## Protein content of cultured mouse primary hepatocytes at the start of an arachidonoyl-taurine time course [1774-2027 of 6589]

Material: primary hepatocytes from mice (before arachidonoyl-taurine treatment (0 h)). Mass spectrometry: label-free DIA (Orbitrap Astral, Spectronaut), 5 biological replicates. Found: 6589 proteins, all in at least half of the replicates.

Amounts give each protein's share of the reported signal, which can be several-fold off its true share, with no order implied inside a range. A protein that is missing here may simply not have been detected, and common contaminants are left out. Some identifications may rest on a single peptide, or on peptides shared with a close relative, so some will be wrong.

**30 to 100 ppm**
Actin-binding LIM protein 1 (Ablim1); Acetyl-Coenzyme A acetyltransferase 3 (Acat3); Lysosomal acid phosphatase (Acp2); Tartrate-resistant acid phosphatase type 5 (Acp5); ADP-dependent glucokinase (Adpgk); AHNAK nucleoprotein (Ahnak); Probable imidazolonepropionase (Amdhd1); E3 ubiquitin-protein ligase AMFR (Amfr); Annexin A4 (Anxa4); Beta-2-glycoprotein 1 (Apoh); Apolipoprotein M (Apom); ADP-ribosylation factor-like protein 1 (Arl1); PRA1 family protein 3 (Arl6ip5); Aspartate dehydrogenase domain-containing protein (Aspdh); Cyclic AMP-dependent transcription factor ATF-1 (Atf1); Sodium/potassium-transporting ATPase subunit alpha-3 (Atp1a3); Zinc-alpha-2-glycoprotein (Azgp1); BAG family molecular chaperone regulator 3 (Bag3); Bcl-2-like protein 1 (Bcl2l1); Mitochondrial chaperone BCS1 (Bcs1l); Biotinidase (Btd); Mitotic checkpoint protein BUB3 (Bub3); Carbonic anhydrase 14 (Ca14); Adenylyl cyclase-associated protein 1 (Cap1); Probable cysteine--tRNA ligase, mitochondrial (Cars2).
Peripheral plasma membrane protein CASK (Cask); Cystathionine beta-synthase (Cbs); CD151 antigen (Cd151); Platelet glycoprotein 4 (Cd36); ADP-ribosyl cyclase/cyclic ADP-ribose hydrolase 1 (Cd38); CDKN2A-interacting protein (Cdkn2aip); Phosphatidate cytidylyltransferase 2 (Cds2); CCAAT/enhancer-binding protein beta (Cebpb); Carboxylic ester hydrolase (Ces1a); Mitochondrial intermembrane space import and assembly protein 40 (Chchd4); Chromodomain-helicase-DNA-binding protein 4 (Chd4); Charged multivesicular body protein 4b (Chmp4b); Chloride intracellular channel protein 4 (Clic4); Calmin (Clmn); COX assembly mitochondrial protein homolog (Cmc1); UMP-CMP kinase 2, mitochondrial (Cmpk2); CB1 cannabinoid receptor-interacting protein 1 (Cnrip1); Coatomer subunit beta (Copb1); Coatomer subunit beta' (Copb2); Coatomer subunit gamma-2 (Copg2); Coatomer subunit zeta-1 (Copz1); Ubiquinone biosynthesis protein COQ4 homolog, mitochondrial (Coq4); Heme A synthase COX15 (Cox15); Casein kinase II subunit beta (Csnk2b); Beta-catenin-like protein 1 (Ctnnbl1).
Cytochrome P450 2C55 (Cyp2c55); Cytochrome P450, family 2, subfamily c, polypeptide 68 (Cyp2c68); 24-hydroxycholesterol 7-alpha-hydroxylase (Cyp39a1); Cytochrome P450 CYP4F13 (Cyp4f13); Probable ATP-dependent RNA helicase DDX23 (Ddx23); ATP-dependent RNA helicase DDX39A (Ddx39a); Desmin (Des); Trans-1,2-dihydrobenzene-1,2-diol dehydrogenase (Dhdh); Diablo IAP-binding mitochondrial protein (Diablo); Dynamin-2 (Dnm2); Thymidylate kinase (Dtymk); Cytoplasmic dynein 1 heavy chain 1 (Dync1h1); Nondiscriminating glutamyl-tRNA synthetase EARS2, mitochondrial (Ears2); EH domain-containing protein 1 (Ehd1); EH domain-containing protein 3 (Ehd3); Eukaryotic translation initiation factor 3 subunit E (Eif3e); Eukaryotic translation initiation factor 3 subunit J-A (Eif3j1); Eukaryotic initiation factor 4A-III (Eif4a3); Eukaryotic translation initiation factor 4E (Eif4e); Eukaryotic translation initiation factor 4 gamma 3 (Eif4g3); Eukaryotic translation initiation factor 5B (Eif5b); Elongin-B (Elob); ER membrane protein complex subunit 6 (Emc6); Bis(5'-adenosyl)-triphosphatase enpp4 (Enpp4); Band 4.1-like protein 5 (Epb41l5).
Epsin-1 (Epn1); Endoplasmic reticulum-Golgi intermediate compartment protein 3 (Ergic3); ERO1-like protein beta (Ero1b); Extended synaptotagmin-1 (Esyt1); Electron transfer flavoprotein regulatory factor 1 (Etfrf1); Coagulation factor X (F10); Fatty acid desaturase 6 (Fads6); Protein FAM234A (Fam234a); Protein FAM3C (Fam3c); FERM, ARHGEF and pleckstrin domain-containing protein 1 (Farp1); Phenylalanine--tRNA ligase alpha subunit (Farsa); F-box only protein 6 (Fbxo6); Pre-mRNA 3'-end-processing factor FIP1 (Fip1l1); Peptidyl-prolyl cis-trans isomerase FKBP1A (Fkbp1a); FAD synthase (Flad1); Dimethylaniline monooxygenase [N-oxide-forming] 2 (Fmo2); Fibronectin type-III domain-containing protein 3A (Fndc3a); Ferric-chelate reductase 1 (FRRS1); Gamma-aminobutyric acid receptor-associated protein-like 1 (Gabarapl1); Glutamate--cysteine ligase catalytic subunit (Gclc); Beta-galactosidase (Glb1); Cytokine-like nuclear factor N-PAC (Glyr1); Predicted gene, 17949 (Gm17949); Golgin B1 (Golgb1); G-protein coupled receptor 4 (Gpr4).
Interferon-induced very large GTPase 1 (Gvin1); Glycogen [starch] synthase, liver (Gys2); Histidine ammonia-lyase (Hal); Holocytochrome c-type synthase (Hccs); Beta-hexosaminidase subunit alpha (Hexa); Heme oxygenase 2 (Hmox2); 3 beta-hydroxysteroid dehydrogenase type 7 (Hsd3b7); Heat shock 70 kDa protein 1-like (Hspa1l); 17S U2 SnRNP complex component HTATSF1 (Htatsf1); Iron-sulfur cluster assembly factor IBA57, mitochondrial (Iba57); Interferon alpha-inducible protein 27-like protein 2B (Ifi27l2b); Antiviral innate immune response effector IFIT1 (Ifit1); Interleukin enhancer-binding factor 2 (Ilf2); 2-hydroxyacyl-CoA lyase 2 (Ilvbl); Insulin receptor (Insr); Isochorismatase domain-containing protein 1 (Isoc1); Integrin alpha-5 (Itga5); Ketohexokinase (Khk); Kinectin (Ktn1); Ragulator complex protein LAMTOR5 (Lamtor5); Lysocardiolipin acyltransferase 1 (Lclat1); Acyl-CoA:lysophosphatidylglycerol acyltransferase 1 (Lpgat1); U6 snRNA-associated Sm-like protein LSm3 (Lsm3); U6 snRNA-associated Sm-like protein LSm7 (Lsm7); U6 snRNA-associated Sm-like protein LSm8 (Lsm8).
Mannosyl-oligosaccharide 1,2-alpha-mannosidase IB (Man1a2); Mitochondrial intermediate peptidase (Mipep); ER membrane protein complex subunit 5 (Mmgt1); Large ribosomal subunit protein uL15m (Mrpl15); Large ribosomal subunit protein uL16m (Mrpl16); Large ribosomal subunit protein uL18m (Mrpl18); Large ribosomal subunit protein bL19m (Mrpl19); Large ribosomal subunit protein uL30m (Mrpl30); Large ribosomal subunit protein mL37 (Mrpl37); Large ribosomal subunit protein mL44 (Mrpl44); Large ribosomal subunit protein bL9m (Mrpl9); Small ribosomal subunit protein uS10m (Mrps10); Large ribosomal subunit protein mL66 (Mrps18a); Small ribosomal subunit protein mS25 (Mrps25); Methylsterol monooxygenase 1 (Msmo1); Moesin (Msn); Translation initiation factor IF-2, mitochondrial (Mtif2); Exosome RNA helicase MTR4 (Mtrex); c-Myc-binding protein (Mycbp); Myelin expression factor 2 (Myef2); Nicotinamide phosphoribosyltransferase (Nampt); Alpha-soluble NSF attachment protein (Napa); Complex I intermediate-associated protein 30, mitochondrial (Ndufaf1); Protein NipSnap homolog 2 (Nipsnap2); Vesicle-fusing ATPase (Nsf).
Nuclear pore complex protein Nup107 (Nup107); Nucleoporin 205 (Nup205); Nuclear pore complex protein Nup214 (Nup214); Nucleoporin NUP35 (Nup35); Nuclear pore complex protein Nup88 (Nup88); Odorant binding protein 2B (Obp2b); OCIA domain-containing protein 2 (Ociad2); Prolyl 4-hydroxylase subunit alpha-2 (P4ha2); Phosphatidylethanolamine-binding protein 1 (Pebp1); Peroxisomal ATPase PEX1 (Pex1); Peroxisomal membrane protein PEX16 (Pex16); Peroxisomal biogenesis factor 3 (Pex3); 6-phosphogluconolactonase (Pgls); Phosphatidylinositol 4-kinase alpha (Pi4ka); Perilipin-3 (Plin3); DNA-directed RNA polymerase II subunit RPB3 (Polr2c); Liprin-beta-1 (Ppfibp1); Lysosomal Pro-X carboxypeptidase (Prcp); PC4 and SFRS1-interacting protein (Psip1); Proteasome subunit beta type-2 (Psmb2); 26S proteasome non-ATPase regulatory subunit 12 (Psmd12); 26S proteasome non-ATPase regulatory subunit 14 (Psmd14); Proteasome activator complex subunit 2 (Psme2); Paraspeckle component 1 (Pspc1); Phosphatidylglycerophosphatase and protein-tyrosine phosphatase 1 (Ptpmt1).
Nicotinate-nucleotide pyrophosphorylase [carboxylating] (Qprt); Ras-related protein Rab-32 (Rab32); GEL complex subunit OPTI (Rab5if); Ankycorbin (Rai14); Ras-related protein Ral-A (Rala); Ras-related protein Rap-1b (Rap1b); Histone-binding protein RBBP7 (Rbbp7); RNA-binding protein 10 (Rbm10); RNA-binding protein 8A (Rbm8a); Retinol dehydrogenase 14 (Rdh14); Mitochondrial Rho GTPase 2 (Rhot2); Ribonuclease T2-A (Rnaset2a/Rnaset2b); E3 ubiquitin-protein ligase RNF213 (Rnf213); Ribonuclease inhibitor (Rnh1); Large ribosomal subunit protein eL43 (Rpl37a); Reticulon-1 (Rtn1); Deoxynucleoside triphosphate triphosphohydrolase SAMHD1 (Samhd1); Acyl-CoA desaturase 1 (Scd1); Protein scribble homolog (Scrib); L-serine dehydratase/L-threonine deaminase (Sds); Protein SEC13 homolog (Sec13); Protein transport protein Sec31A (Sec31a); Protein sel-1 homolog 1 (Sel1l); Selenide, water dikinase 2 (Sephs2); Plasminogen activator inhibitor 1 (Serpine1).
Alpha-2-antiplasmin (Serpinf2); Plasma protease C1 inhibitor (Serping1); Serpin H1 (Serpinh1); Protein SET (Set); Splicing factor 3A subunit 2 (Sf3a2); Monocarboxylate transporter 2 (Slc16a7); Mitochondrial outer membrane protein SLC25A46 (Slc25a46); Proton-coupled zinc antiporter SLC30A1 (Slc30a1); Solute carrier organic anion transporter family member 1A4 (Slco1a4); SWI/SNF complex subunit SMARCC1 (Smarcc1); SWI/SNF complex subunit SMARCC2 (Smarcc2); Small integral membrane protein 20 (Smim20); Vinexin (Sorbs3); Mitochondrial inner membrane m-AAA protease component paraplegin (Spg7); Serine/arginine repetitive matrix protein 1 (Srrm1); CMP-N-acetylneuraminate-beta-galactosamide-alpha-2,3-sialyltransferase 4 (St3gal4); Lactosylceramide alpha-2,3-sialyltransferase (St3gal5); Syntaxin-binding protein 3 (Stxbp3); ATP-dependent RNA helicase SUPV3L1, mitochondrial (Supv3l1); Synaptophysin-like protein 1 (Sypl1); Transmembrane anterior posterior transformation protein 1 (Tapt1); Threonine--tRNA ligase, mitochondrial (Tars2); FAST kinase domain-containing protein 4 (Tbrg4); Tudor domain-containing protein 7 (Tdrd7); Testis-expressed protein 264 homolog (Tex264).
THO complex subunit 2 (Thoc2); Mitochondrial import inner membrane translocase subunit Tim21 (Timm21); Complex I assembly factor TIMMDC1, mitochondrial (Timmdc1); Voltage-gated monoatomic cation channel TMEM109 (Tmem109); Transmembrane protein 11, mitochondrial (Tmem11); Transmembrane protein 176B (Tmem176b); Dolichyl-diphosphooligosaccharide--protein glycosyltransferase subunit TMEM258 (Tmem258); Transmembrane protein 33 (Tmem33); Transmembrane protease serine 13 (Tmprss13); Thioredoxin-related transmembrane protein 2 (Tmx2); Protein disulfide-isomerase TMX3 (Tmx3); Tropomyosin alpha-1 chain (Tpm1); Tripeptidyl-peptidase 2 (Tpp2); Translationally-controlled tumor protein (Tpt1); tRNA methyltransferase 10 homolog C (Trmt10c); Tetraspanin-31 (Tspan31); Tetratricopeptide repeat protein 36 (Ttc36); U2 snRNP-associated SURP motif-containing protein (U2surp); Ubiquitin-conjugating enzyme E2 N (Ube2n); Vesicle-associated membrane protein 4 (Vamp4); Synaptic vesicle membrane protein VAT-1 homolog (Vat1); Pantetheinase (Vnn1); Vacuolar protein sorting-associated protein 35 (Vps35); VPS35 endosomal protein-sorting factor-like (Vps35l); Protein YIPF4 (Yipf4).
Zinc finger CCCH domain-containing protein 18 (Zc3h18); Zinc finger RNA-binding protein (Zfr); BUB3-interacting and GLEBS motif-containing protein ZNF207 (Znf207); DBIRD complex subunit ZNF326 (Znf326).